Chrnd (Acetylcholine receptor subunit delta) in Mus musculus [P02716]

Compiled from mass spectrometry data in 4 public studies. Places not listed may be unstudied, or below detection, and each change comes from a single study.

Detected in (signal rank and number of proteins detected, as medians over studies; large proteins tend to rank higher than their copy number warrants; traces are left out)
* primary myoblasts — #3300 of 6000 (1 study)
* muscle stem cells — #4400 of 6900 (1 study)

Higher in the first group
* ERK inhibitor (24 h) vs DMSO, in primary myoblasts isolated from mouse gastrocnemius muscle and expanded in culture: 2.1x (n=3)

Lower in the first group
* T-cadherin siRNA vs control siRNA, in C2C12 mouse myotubes: 1.7x (n=4)